## Saccharomyces cerevisiae YMR31 (Alpha-ketoglutarate dehydrogenase subunit 4, mitochondrial) [P19955]

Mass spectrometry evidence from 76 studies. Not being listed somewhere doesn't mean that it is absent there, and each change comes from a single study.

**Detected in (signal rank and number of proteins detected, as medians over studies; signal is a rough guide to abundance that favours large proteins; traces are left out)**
colonies; #350 of 2500 (1 study)
meiotic cells; #750 of 2600 (1 study)
cultured cells; #1200 of 3300 (65 studies, middle half 870 to 1600)

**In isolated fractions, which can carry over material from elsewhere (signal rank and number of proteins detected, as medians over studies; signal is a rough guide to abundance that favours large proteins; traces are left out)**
cultured cells, mitochondria; #130 of 2600 (5 studies, 85 to 370)
cultured cells, 3,000 g pellet; #860 of 3900 (1 study)
cultured cells, 1,000 g pellet; #990 of 3900 (1 study)

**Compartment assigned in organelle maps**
mitochondrion; yeast cells

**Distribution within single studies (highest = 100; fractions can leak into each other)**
fractions of cultured cells: 3,000 g pellet 100, 1,000 g pellet 77, 6,000 g pellet 25

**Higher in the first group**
48 h vs 24 h of growth, wild type, in Saccharomyces cerevisiae whole-cell lysates from liquid culture: 4x (n=4)
ethanol vs glucose as carbon source, wild type, in Saccharomyces cerevisiae cells: 13x (n=4)
oleate vs glucose as carbon source, in whole cells of Saccharomyces cerevisiae strain BY4741: 1.9x (n=4)

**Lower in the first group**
nitrogen limitation (C/N 50) vs carbon limitation, in Saccharomyces cerevisiae chemostat cultures at dilution rate 0.2 per hour: 1.4x (n=2)
42 °C for 30 min vs 25 °C, Hsf1-depleted Msn2/4-deleted cells, in Saccharomyces cerevisiae anchor-away strain cells: 2x (n=3)
2 h recovery vs YPE growth, wild type, in Saccharomyces cerevisiae cells: 2.3x (n=3)
prior heat shock vs no heat shock, 1 h glucose starvation with antimycin A, in haploid Saccharomyces cerevisiae cells grown in SCD medium: 1.5x (n=4)

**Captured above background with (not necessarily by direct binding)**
intermembrane space APEX vs no APEX, wild type, in streptavidin pull-downs of biotinylated proteins from isolated mitochondria of Saccharomyces cerevisiae: quantified only in WT IMS-APEX (n=4)